# rab-3 Ras-related protein Rab-3 in Caenorhabditis elegans [Q94986]

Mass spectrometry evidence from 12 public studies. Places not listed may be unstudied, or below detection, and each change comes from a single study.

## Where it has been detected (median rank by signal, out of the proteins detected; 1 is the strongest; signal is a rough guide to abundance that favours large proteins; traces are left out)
• dauer larva; no. 1600 of 3100 (1 study)
• young adult; no. 2300 of 4900 (1 study)
• L4 larva; no. 3100 of 6000 (1 study)
• whole animal; no. 2800 of 4700 (2 studies, 2200 to 3400)
• whole body; no. 3000 of 5100 (4 studies, 2200 to 3600)

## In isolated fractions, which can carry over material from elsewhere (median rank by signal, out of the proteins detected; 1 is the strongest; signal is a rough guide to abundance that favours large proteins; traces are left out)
• whole-animal lysate, insoluble fraction; no. 780 of 2700 (1 study)

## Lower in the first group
• day 6 vs day 0, wild type — insoluble protein aggregates from Caenorhabditis elegans — 2.1-fold (n=3)

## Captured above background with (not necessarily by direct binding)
• Sip1 pull-down vs pre-immune serum control, at 20 °C — antiserum co-immunoprecipitations from lysate of mixed-stage Caenorhabditis elegans worms — 3.2-fold (n=3)
• Hsp16.2 pull-down vs pre-immune serum control, at 20 °C — antiserum co-immunoprecipitations from lysate of mixed-stage Caenorhabditis elegans worms — 4.6-fold (n=3)
• SUTU-7::TurboID pull-down vs SEC-61.B TurboID control — streptavidin pull-downs of biotinylated proteins from whole L4/young adult Caenorhabditis elegans MP3 strain — 3.4-fold (n=3)
• SUTU-7::TurboID pull-down in maco-1 mutant vs SEC-61.B TurboID control — streptavidin pull-downs of biotinylated proteins from whole L4/young adult Caenorhabditis elegans MP3 strain — 3.9-fold (n=3)